## Calcium activated nucleotidase 1 (CANT1) in Sus scrofa [A0A287BS07]

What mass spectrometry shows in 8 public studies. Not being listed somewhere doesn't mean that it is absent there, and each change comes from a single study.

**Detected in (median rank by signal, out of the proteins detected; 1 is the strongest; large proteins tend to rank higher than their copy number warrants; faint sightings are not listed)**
- anterior pituitary cells [no. 1100 of 6400 (1 study)]
- distal colon [no. 2100 of 3200 (1 study)]
- endometrium [no. 3200 of 5100 (1 study)]
- lung [no. 4000 of 6100 (1 study)]
- pituitary gland [no. 4100 of 6400 (1 study)]
- liver [no. 3800 of 5600 (1 study)]
- pancreatic ductal organoids [no. 4800 of 8300 (1 study)]

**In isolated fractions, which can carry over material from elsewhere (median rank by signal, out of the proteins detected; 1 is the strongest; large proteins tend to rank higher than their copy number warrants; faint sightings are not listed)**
- gastric parietal cells, stimulation-associated vesicles [no. 530 of 2400 (1 study)]